ABI3BP – Target of Nesh-SH3 in Homo sapiens

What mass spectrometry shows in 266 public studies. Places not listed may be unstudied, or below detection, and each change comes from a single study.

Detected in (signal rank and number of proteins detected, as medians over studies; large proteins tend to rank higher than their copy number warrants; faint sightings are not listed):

NP/inner annulus fibrosus [#8 of 990 (1 study)]
inner annulus fibrosus [#8 of 970 (1 study)]
outer annulus fibrosus [#13 of 1500 (1 study)]
nucleus pulposus [#12 of 450 (2 studies, 8 to 15)]
mitral valve [#49 of 1900 (2 studies, 10 to 88)]
annulus fibrosus [#20 of 100 (1 study)]
intervertebral disc [#66 of 750 (2 studies, 29 to 100)]
aortic valve [#160 of 3800 (1 study)]
thoracic aorta [#220 of 6800 (1 study)]
synovial membrane [#260 of 7000 (1 study)]
coronary artery [#97 of 880 (1 study)]
articular cartilage [#86 of 630 (3 studies, 73 to 440)]
palmar fascia [#49 of 160 (1 study)]
articular cartilage superficial zone [#49 of 120 (1 study)]
amnion [#200 of 2100 (1 study)]
left atrial appendage [#210 of 2200 (1 study)]
uterosacral ligament [#160 of 870 (1 study)]
lymph node perfusate [#210 of 1500 (1 study)]
decidua [#270 of 1900 (1 study)]
dermis [#270 of 1800 (2 studies, 120 to 420)]
femoral artery [#400 of 3600 (1 study)]
vitreous humor [#170 of 600 (4 studies, 120 to 250)]
outer foreskin [#170 of 600 (1 study)]
carotid artery [#320 of 2200 (1 study)]
skin [#360 of 2400 (12 studies, middle half 180 to 550)]
carotid atherosclerotic plaque [#420 of 3000 (2 studies, 420 to 430)]
inner foreskin [#190 of 580 (1 study)]
amniotic fluid [#340 of 1700 (2 studies, 310 to 360)]
muscle-tendon tissue [#460 of 3000 (1 study)]
aqueous humor [#230 of 740 (6 studies, 160 to 290)]
3D bone model [#540 of 3300 (1 study)]
anus [#470 of 2600 (1 study)]
left atrium [#680 of 5300 (1 study)]
epiretinal membrane [#330 of 1200 (1 study)]
cartilage [#250 of 620 (1 study)]
temporal artery [#650 of 4200 (1 study)]
choroid plexus organoids [#820 of 6300 (1 study)]
occipital artery [#680 of 4200 (1 study)]
infrarenal aorta [#540 of 2300 (1 study)]
right atrial appendage [#730 of 3900 (1 study)]
surgical drain fluid [#500 of 1700 (1 study)]
subcutaneous adipose tissue [#690 of 3100 (4 studies, 560 to 1100)]
meninges [#660 of 2800 (2 studies, 390 to 930)]
blood plasma [#330 of 670 (9 studies, middle half 310 to 500)]
bronchoalveolar lavage fluid [#600 of 2000 (1 study)]
breast [#1000 of 4200 (4 studies, 200 to 1600)]
drain fluid [#600 of 1500 (1 study)]
olfactory mucosa [#940 of 3300 (1 study)]
right atrium [#1200 of 5200 (2 studies, 910 to 1400)]
pancreatic stroma [#1200 of 5300 (1 study)]
heart left ventricle [#1400 of 6800 (2 studies, 1200 to 1600)]
epidermis [#730 of 1900 (1 study)]
intervertebral disc (Homo sapiens with Mycobacterium tuberculosis) [#650 of 1400 (1 study)]
lung [#970 of 3100 (7 studies, 450 to 1500)]
interventricular septum [#1300 of 5400 (1 study)]
visceral adipose tissue [#880 of 2300 (3 studies, 710 to 1600)]
sonicate fluid [#810 of 1900 (2 studies, 670 to 950)]
urinary bladder [#1300 of 4600 (1 study)]
sural nerve [#600 of 920 (1 study)]
heart [#1300 of 4300 (2 studies, 1000 to 1500)]
cerebrospinal fluid [#700 of 1200 (8 studies, middle half 580 to 770)]
iris [#1100 of 2800 (1 study)]
left ventricle myocardium [#1100 of 2800 (1 study)]
left ventricle [#1500 of 5000 (5 studies, 950 to 1700)]
urine [#960 of 2000 (7 studies, 530 to 1500)]
pancreatic tumor [#1900 of 7600 (3 studies, 1600 to 2100)]
myocardium [#1700 of 6000 (1 study)]
skeletal muscle [#1400 of 4200 (5 studies, 1200 to 2200)]
cerebral organoids [#1900 of 6800 (2 studies, 1700 to 2100)]
pancreatic tumor stroma [#1000 of 1900 (1 study)]
colon submucosa/wall [#1300 of 3000 (1 study)]
thyroid [#1000 of 1900 (1 study)]
midbrain organoids [#1900 of 6300 (1 study)]
lung microvascular endothelial cells [#1600 of 4600 (1 study)]
bile duct [#1300 of 2800 (2 studies, 550 to 2000)]
thyroid gland [#1600 of 4000 (1 study)]
fibroblastic foci [#1300 of 2700 (1 study)]
nasal mucosa [#1700 of 4000 (1 study)]
lung tumor [#2200 of 6600 (3 studies, 1800 to 4500)]
melanoma [#2200 of 6100 (2 studies, 2100 to 2300)]
coronary artery smooth muscle cells [#1700 of 3600 (2 studies, 1100 to 2300)]
trigeminal ganglion [#1400 of 2300 (1 study)]
colon [#2000 of 4800 (3 studies, 1700 to 3100)]
intestine [#1300 of 2200 (1 study)]
exocrine pancreas parenchyma [#2400 of 5900 (1 study)]
pleura [#2300 of 5500 (1 study)]
cartilage chondrocytes [#1800 of 3100 (1 study)]
U251 cells [#2600 of 5400 (1 study)]
tonsil [#2200 of 3600 (2 studies, 1200 to 3100)]
soleus muscle [#2500 of 4700 (2 studies, 2200 to 2800)]
pancreatic ductal adenocarcinoma xenograft (Homo sapiens with Mus musculus) [#1900 of 2800 (1 study)]
colon mucosa [#2300 of 3700 (4 studies, 1900 to 2600)]
Burkitt lymphoma tumor [#2600 of 4900 (1 study)]
colorectal tumor [#3800 of 10000 (1 study)]
tumor [#3000 of 6200 (1 study)]
kidney [#3200 of 6400 (1 study)]
head and neck squamous cell carcinoma tumor [#3800 of 9200 (1 study)]
pancreatic neuroendocrine neoplasm [#3300 of 7000 (1 study)]
cardiac fibroblasts [#2500 of 3900 (1 study)]
articular chondrocytes [#3400 of 7200 (1 study)]
transplanted colon organoids [#2800 of 4700 (1 study)]
osteoblasts [#3500 of 7100 (1 study)]
CD4+CCR6+ T cells [#3100 of 5000 (1 study)]
breast tumor [#3100 of 4900 (3 studies, 1300 to 3400)]
hepatic stellate cells [#3600 of 6400 (1 study)]
metastatic pancreatic ductal adenocarcinoma tumor [#3800 of 7000 (1 study)]
fibroblasts [#4000 of 7600 (1 study)]
adrenal gland [#3800 of 6900 (2 studies, 3400 to 4200)]
lentoid bodies [#4400 of 8700 (1 study)]
bone marrow mesenchymal stem cells [#3500 of 5500 (2 studies, 2700 to 4200)]
HUVEC [#4200 of 7900 (2 studies, 3900 to 4500)]
proximal tubular epithelial cells [#4000 of 6400 (1 study)]
renal proximal tubular epithelial cells [#4100 of 6400 (1 study)]
renal proximal tubular epithelial cells (Homo sapiens with BK polyomavirus) [#4100 of 6400 (1 study)]
Merkel cell carcinoma xenograft tumor (Homo sapiens with Mus musculus) [#5400 of 11000 (1 study)]
liver endothelial cells [#5000 of 8400 (1 study)]
mammary xenograft tumor (Homo sapiens with Mus musculus) [#4900 of 8100 (1 study)]
kidney tubulointerstitium [#4700 of 6800 (1 study)]

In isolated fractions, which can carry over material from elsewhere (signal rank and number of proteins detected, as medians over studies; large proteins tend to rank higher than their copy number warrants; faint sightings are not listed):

ASC52telo cells, extracellular vesicles [#41 of 3700 (1 study)]
HS-5 cells, culture medium [#31 of 1900 (1 study)]
aortic valve, core matrisome extract [#30 of 740 (1 study)]
bone marrow mesenchymal stem cells, culture medium [#43 of 870 (1 study)]
adipose-derived mesenchymal stem cells, culture medium [#34 of 270 (1 study)]
aorta, heparin cation exchange peak [#110 of 1900 (1 study)]
adipose-derived stem cells, culture medium [#74 of 700 (1 study)]
stem cells from human exfoliated deciduous teeth, culture medium [#140 of 2100 (1 study)]
bone marrow mesenchymal stromal cells, culture medium [#140 of 1900 (1 study)]
articular cartilage explants, culture medium [#72 of 460 (1 study)]
adipose-derived mesenchymal stromal cells, culture medium [#110 of 870 (4 studies, 72 to 380)]
pancreatic stellate cells, cell surface [#170 of 1800 (1 study)]
HUVEC, culture medium [#230 of 3100 (1 study)]
amniotic fluid, depleted of abundant proteins (Homo sapiens with Human cytomegalovirus) [#130 of 960 (1 study)]
ascites, extracellular vesicles [#180 of 1600 (2 studies, 150 to 210)]
endothelial cells, extracellular vesicles [#150 of 1100 (1 study)]
skin, soluble ECM extract [#130 of 700 (1 study)]
blood plasma, depleted of abundant proteins [#160 of 1100 (7 studies, 93 to 460)]
breast fibroblasts, extracellular vesicles [#170 of 1100 (1 study)]
myotubes, culture medium [#250 of 2500 (1 study)]
pancreatic stellate cells, culture medium [#240 of 2100 (1 study)]
vascular smooth muscle cells, extracellular vesicles [#150 of 740 (1 study)]
skin, cellular extract [#210 of 1500 (1 study)]
mesenchymal stromal cells, extracellular vesicles [#260 of 2200 (1 study)]
palmar fascia, decellularized extracellular matrix [#120 of 430 (1 study)]
blood plasma, extracellular vesicles [#220 of 1200 (2 studies, 170 to 260)]
aorta, whole extract [#230 of 1200 (1 study)]
aorta, anion exchange late peak [#230 of 1200 (1 study)]
adipocytes, culture medium [#280 of 1600 (1 study)]
blood serum, depleted of abundant proteins [#230 of 900 (4 studies, 100 to 320)]
cardiac progenitor cells, extracellular vesicles [#280 of 1100 (1 study)]
breast adipose tissue, extracellular vesicles [#420 of 2300 (1 study)]
dental pulp stem cells, culture medium [#440 of 2300 (1 study)]
3D bone model, culture medium [#450 of 2300 (1 study)]
lung, insoluble fraction [#380 of 1400 (1 study)]
aorta, anion exchange early peak [#350 of 1200 (1 study)]
engineered vascular tissue, ECM-enriched extract (guanidine) [#1000 of 7800 (1 study)]
retina, lysis buffer extract [#850 of 4400 (1 study)]
nasal epithelial cells, mucus [#850 of 4000 (1 study)]
glioblastoma cells, culture medium [#700 of 2400 (1 study)]
bronchial epithelial cells, mucus [#960 of 4000 (1 study)]
engineered vascular tissue, soluble extract [#1700 of 8100 (1 study)]

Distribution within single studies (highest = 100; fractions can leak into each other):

central nervous system cancer cell lines 100, pleura cancer cell lines 76, thyroid cancer cells 37, biliary tract cancer cell lines 31, down to haematopoietic and lymphoid cancer cell lines 17
BT-549 cells 100, SK-BR-3 cells 20, HCC1569 cells 18, MCF7 cells 17, down to HCC70 cells 13
white adipose tissue 100, stromal vascular fraction 23
fractions of aorta: heparin cation exchange peak 100, whole extract 45, anion exchange late peak 38

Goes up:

inflammatory cytokines (TNF-alpha, IL-6, sIL-6R) vs untreated, in culture medium of human articular cartilage explants: 4.8x (n=3, technical repeats)
4 months after COVID-19 vs acute phase, in serum from human adults depleted of abundant proteins: 2.7x (n=16)
CD44 siRNA knockdown vs control, in human Hs578T breast cancer cells: 1.4x (n=3)
RSL3 vs vehicle (DMSO), in human HT-1080 fibrosarcoma cells: 1.3x (n=3)
hydrogen peroxide (2 h, lysed 24 h later) vs untreated, in proliferative early-passage human IMR90 lung fibroblasts: 2.4x (n=3)
differentiation day 3 (72 h) vs proliferating myoblasts (day -1), in immortalized human KM155C25 skeletal muscle satellite cells: 1.8x (n=3)
differentiation day 4 (96 h) vs proliferating myoblasts (day -1), in immortalized human KM155C25 skeletal muscle satellite cells: 3.2x (n=3)
IGF1 supplementation vs none, day 8 of differentiation, in primary human myotubes differentiated in culture from skeletal muscle myoblasts in serum-free medium: 1.8x (n=4)
day 10 vs day 1 of differentiation, without IGF1, in primary human myotubes differentiated in culture from skeletal muscle myoblasts in serum-free medium: 2.4x (n=4)
day 10 vs day 1 of differentiation, with IGF1, in primary human myotubes differentiated in culture from skeletal muscle myoblasts in serum-free medium: 6.6x (n=4)
IL-1β priming vs unprimed, in conditioned medium of placenta-derived mesenchymal stromal cells from human donors: 3x (n=3)
signet ring carcinoma cells vs non-cancerous epithelial cells, in laser-microdissected cells from formalin-fixed prostate tissue of a patient with signet ring cell carcinoma: 2.4x (n=3)
10 µM TBBPA vs DMSO (8 days), in in vitro differentiated human SGBS adipocytes: 2.1x (n=4)
10 µM TCBPA vs DMSO (8 days), in in vitro differentiated human SGBS adipocytes: 3.1x (n=4)
leiomyosarcoma vs undifferentiated pleomorphic sarcoma, in formalin-fixed paraffin-embedded soft tissue sarcoma tumours from patients: 1.7x (n=10)
hypoxia vs normoxia, both at pH 7.4, in human SW1222 colorectal cancer cells: 2.1x (n=3)
GPX1 shRNA knockdown vs non-targeting control shRNA, in human T-5H-FC#1 myxoid liposarcoma model cells transduced with lentiviral shRNA, grown as adherent monolayer cultures: 4x (n=3)
TBXT-inhibiting DARPin D4 vs control DARPin E3_5, both with non-targeting sgRNA, in human UM-Chor1 chordoma cells expressing Cas9: 1.7x (n=3)
GRASP55 knockout vs wild type, in secreted proteins in culture medium of human WI-26 fibroblasts: 1.8x (n=4)

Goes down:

HSL siRNA knockdown vs control GFP siRNA, in conditioned medium of human adipocytes differentiated in culture from adipose-derived stem cells: 1.8x (n=8)
adrenocortical tumour vs normal adrenal tissue, in adrenal gland tissue from children: 4.5x (n=32)
severe calcific aortic stenosis vs non-stenotic controls, in aortic valve tissue from human patients: 1.7x (n=9)
CHIR99021 plus IFN-gamma vs untreated, in concentrated conditioned medium of human bone marrow-derived multipotent stromal cells cultured in serum-free medium: 1.5x (n=4)
CHIR99021 plus IFN-gamma vs IFN-gamma alone, in concentrated conditioned medium of human bone marrow-derived multipotent stromal cells cultured in serum-free medium: 1.7x (n=4)
triple-negative breast tumor vs matched adjacent non-tumor tissue, in surgically resected breast tissue from patients with triple-negative breast cancer: 2.7x (n=9)
ancestral SARS-CoV-2 (3 days) vs UV-inactivated ancestral virus, in human Calu-3 lung adenocarcinoma cells: 1.4x (n=3)
ancestral SARS-CoV-2 (3 days) vs not infected, in human Calu-3 lung adenocarcinoma cells: 1.4x (n=3)
alpha variant SARS-CoV-2 (3 days) vs not infected, in human Calu-3 lung adenocarcinoma cells: 1.5x (n=3)
ancestral SARS-CoV-2 (7 days) vs UV-inactivated ancestral virus, in human Calu-3 lung adenocarcinoma cells: 1.7x (n=3); this study has 2 more such comparisons
primary colorectal carcinoma vs normal adjacent mucosa, in colon tissue of patients with metastatic colorectal cancer: 12x (n=4)
colorectal cancer tumor vs adjacent normal tissue, in colon tissue from colorectal cancer patients: 4.3x (n=45)
colorectal adenocarcinoma vs matched benign colonic mucosa, in colorectal adenocarcinoma tissue of colorectal cancer patients vs colonic mucosa of colorectal cancer patients: 4x (n=15)
conversion into adipocyte-like cells vs non-converted fibroblasts, in normal human dermal fibroblasts cultured in vitro: quantified only in Fibroblasts (n=6)
rosiglitazone vs solvent control, in adipocytes differentiated in culture from stromal vascular fraction cells of human subcutaneous adipose tissue: quantified only in solvent (n=7)
Barrett's esophagus vs normal esophagus, in esophageal biopsies from humans: 10x (n=5)
STIL vs FOXJ1-negative epithelium, in laser-microdissected epithelial cells from human fallopian tube lesions and high-grade serous carcinoma: 1.8x (n=8)
iPSC 201B7 vs parental dermal fibroblasts, in human induced pluripotent stem cells 201B7 vs human dermal fibroblasts HDF1388 in culture: quantified only in Fibroblasts (n=3)
TGF-β1 (72 h) vs untreated, in culture medium of human kidney PDGFRβ+ mesenchymal cells: 1.6x (n=3)
TGF-β1 (96 h) vs untreated, in culture medium of human kidney PDGFRβ+ mesenchymal cells: 1.7x (n=3)
differentiation day 1 (24 h) vs proliferating myoblasts (day -1), in immortalized human KM155C25 skeletal muscle satellite cells: 1.9x (n=3)
differentiation day 2 (48 h) vs proliferating myoblasts (day -1), in immortalized human KM155C25 skeletal muscle satellite cells: 1.6x (n=3)
lung tumor vs normal tumor-adjacent tissue, in lung tissue of non-small cell lung cancer patients: 2x (n=25)
palbociclib (7 days) vs DMSO, in serum-free culture medium of human MDA-MB-231 breast cancer cells: 1.6x (n=3)
SHP099 vs DMSO, in conditioned medium of human pancreatic stellate cells: 2.3x (n=3)
β-boswellic acid (50 µM, 48 h) vs untreated, in human PC-3 prostate cancer cells: 3.1x (n=3)
rosiglitazone vs DMSO (8 days), in in vitro differentiated human SGBS adipocytes: 2.1x (n=3)
10 µM TCBPS vs DMSO (8 days), in in vitro differentiated human SGBS adipocytes: 1.7x (n=4)
psoriatic lesional skin vs healthy skin, in skin biopsies of human volunteers and psoriasis patients: 3.1x (n=5)
2 days after wounding vs 1 day after wounding, in full-thickness skin biopsies from leg wounds of healthy older adults: 1.9x (n=14)
7 days after wounding vs 1 day after wounding, in full-thickness skin biopsies from leg wounds of healthy older adults: 2.6x (n=14)
periprosthetic joint infection vs non-infectious arthroplasty failure, in sonicate fluid from arthroplasty components removed at revision surgery from people: 3.5x (n=24)
10 µM L41 (72 h) vs untreated, in human U251 glioblastoma cells: 2.3x (n=3)
10 µM ALGERNON (72 h) vs untreated, in human U251 glioblastoma cells: 3.4x (n=3)
proliferative diabetic retinopathy vs idiopathic epiretinal membrane, in vitreous humor of patients undergoing vitrectomy, depleted of abundant proteins: 2.4x (n=4)

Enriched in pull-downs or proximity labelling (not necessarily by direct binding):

nanoparticle set A enrichment vs no nanoparticles, in human cerebrospinal fluid peptides in the flow-through of mixed-mode anion exchange glycopeptide enrichment: 7.6x (n=2)

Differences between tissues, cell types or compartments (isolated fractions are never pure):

anion exchange late peak vs early peak, in guanidine-HCl extracts of thoracic aortic aneurysm tissue from patients: 1.8x higher (n=3)
heparin cation exchange peak vs protein extract, in guanidine-HCl extracts of thoracic aortic aneurysm tissue from patients: 2.1x higher (n=4)
EV-rich SEC fraction vs bulk protein SEC fraction, in Homo sapiens ascites: 67x higher (n=12)
extracellular vesicles vs neat plasma, in Homo sapiens blood plasma: 5.3x lower (n=2, technical repeats)
P1 subpopulation vs unfractionated bulk sEVs, in Homo sapiens cardiac progenitor cells extracellular vesicles: 1.5x lower (n=4)
P1 vs P2 subpopulation, in small extracellular vesicles from human cardiac progenitor cell cultures, SEC-separated: 1.7x lower (n=4)
dermal fibroblasts vs adipose-derived stromal cells, in Homo sapiens culture medium: 7.3x lower (n=3)
dermal stromal cell secretome vs adipose stromal cell secretome, in Homo sapiens culture medium: 16x lower (n=3)
blood vessels vs alveoli, in laser-microdissected formalin-fixed paraffin-embedded lung sections from people with idiopathic pulmonary fibrosis: 4.2x higher (n=3)
extracellular vesicle fraction vs soluble factor fraction, in serum-free conditioned medium of human MRC5 lung fibroblasts: 13x higher (n=5)
stroma vs tumor epithelium, in Homo sapiens: 4.1x higher (n=15)
subacromial bursa vs supraspinatus tendon, in Homo sapiens: 2.6x lower (n=7)
whole adipose tissue vs stromal vascular fraction, in Homo sapiens: 4.4x higher (n=7)